## RPL10, Large ribosomal subunit protein uL16 in Equus caballus [F7AYR2]

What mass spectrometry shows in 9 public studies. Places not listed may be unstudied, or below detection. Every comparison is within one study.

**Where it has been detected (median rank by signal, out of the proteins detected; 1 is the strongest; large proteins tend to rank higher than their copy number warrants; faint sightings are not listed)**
- articular cartilage — no. 510 of 3000 (1 study)
- dental pulp — no. 300 of 880 (1 study)
- myofibroblasts — no. 650 of 3200 (1 study)
- yolk sac fluid — no. 350 of 660 (1 study)
- right ventricle — no. 1000 of 4600 (1 study)
- endometrium — no. 680 of 2000 (1 study)
- left ventricle — no. 1200 of 3600 (2 studies, 850 to 1600)
- left atrium — no. 1200 of 3100 (3 studies, 1100 to 1300)
- right atrium — no. 1400 of 3900 (2 studies, 1300 to 1500)
- superficial digital flexor tendon — no. 2000 of 4600 (1 study)
- deep digital flexor tendon — no. 1900 of 3900 (1 study)
- common digital extensor tendon — no. 2000 of 3800 (1 study)